Title: Ccl4 (C-C motif chemokine 4), Mus musculus

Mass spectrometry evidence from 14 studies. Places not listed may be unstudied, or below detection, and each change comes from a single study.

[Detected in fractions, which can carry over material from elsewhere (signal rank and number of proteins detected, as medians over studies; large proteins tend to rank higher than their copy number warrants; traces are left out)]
- RAW264.7 cells, culture medium [#120 of 680 (1 study)]

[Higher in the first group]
- B cells purified from lymph nodes of adult C57BL/6 mice; anti-IgM + IL-4 (40 h) vs naive: quantified only in IgM + IL-4 (n=3)
- primary CD4+ T cells from mice transduced with an empty vector; CD3/CD28 activation for 24 h vs non-stimulated, empty vector: quantified only in Control 24 h (n=4)
- primary CD4+ T cells from mice transduced with an empty vector; CD3/CD28 activation for 48 h vs non-stimulated, empty vector: quantified only in Control 48 h (n=4)
- activated CD8+ T cells isolated from spleen and lymph nodes of mice; D-alpha-hydroxybutyrate vs control: 8x (n=3)
- CD8+ T cells from wild-type mice; CD3/CD28 stimulation for 48 h vs not stimulated, Foxk1 knockout: quantified only in KO 48 h (n=4)
- in vitro activated cytotoxic T lymphocytes from mouse, maintained in IL-2; 4.5 h anti-CD3 restimulation vs IL-2 only, Usp30 knockout: 140x (n=4)
- mouse cytotoxic T lymphocytes (CD8+ effector T cells) expanded in culture; anti-CD3 restimulation (4.5 h) vs IL-2 maintained unstimulated, both untreated: 17x (n=4)
- immortalized adult-derived mouse microglial (IMG) cells; LPS (24 h) vs untreated, in wild type cells: quantified only in WT LPS (n=3)
- J774.2 mouse macrophage cells; Mycobacterium tuberculosis infection (MOI 5, 24 h) vs uninfected: 3.8x (n=3)
- macrophages differentiated in culture from mouse Hoxb8 progenitors with M-CSF; LPS (100 ng/ml, 24 h) vs untrained: 8.1x (n=4)
- macrophages differentiated in culture from mouse Hoxb8 progenitors with M-CSF; poly(I:C) (10 µg/ml, 24 h) vs untrained: 6x (n=4)
- MutuDC dendritic cell line from mouse; CpG vs mock: quantified only in CpG (n=3)
- serum-free conditioned medium of mouse RAW264.7 macrophage cells; DMXAA (4 h) vs DMSO: 73x (n=3)
- serum-free culture medium (secretome) of mouse RAW264.7 macrophages; single LPS stimulation (6 h) vs untreated: 8.9x (n=4)
- phagosomes isolated from RAW264.7 mouse macrophages; IFN-γ activation vs resting: quantified only in IFN-γ (n=3)

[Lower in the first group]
- primary CD4+ T cells from mice transduced with a Foxk1 vector vs primary CD4+ T cells from mice transduced with an empty vector; FOXK1 overexpression vs empty vector, both activated with CD3/CD28 for 24 h: 1.9x (n=4)
- primary CD4+ T cells from mice transduced with a Foxk1 vector vs primary CD4+ T cells from mice transduced with an empty vector; FOXK1 overexpression vs empty vector, both activated with CD3/CD28 for 48 h: 3.4x (n=4)
- in vitro activated cytotoxic T lymphocytes from mouse, maintained in IL-2; Usp30 knockout vs wild type, both restimulated with anti-CD3 for 4.5 h: 2.2x (n=4)
- in vitro activated cytotoxic T lymphocytes from mouse, maintained in IL-2; cycloheximide vs none, during 4.5 h anti-CD3 restimulation, wild type: 170x (n=4)
- in vitro activated cytotoxic T lymphocytes from mouse, maintained in IL-2; cycloheximide vs none, during 4.5 h anti-CD3 restimulation, Usp30 knockout: 44x (n=4)
- secreted proteins in serum-free culture supernatant of in vitro activated and expanded CD8+ cytotoxic T cells (CTL) from P14 TCR-transgenic mice; MEK inhibitor PD184252 vs vehicle, both TCR stimulated for 4 h: 13x (n=3)
- mouse cytotoxic T lymphocytes (CD8+ effector T cells) expanded in culture; doxycycline (4.5 h) vs untreated, both restimulated with anti-CD3: 3.3x (n=4)
- in vitro-differentiated OT-I effector cytotoxic T lymphocytes from mouse splenocytes; actinomycin D vs DMSO in anti-CD3-stimulated cells (4 h): 22x (n=4)
- serum-free culture medium (secretome) of mouse RAW264.7 macrophages; repeated LPS stimulation (LPS-tolerant) vs single LPS stimulation: 14x (n=4)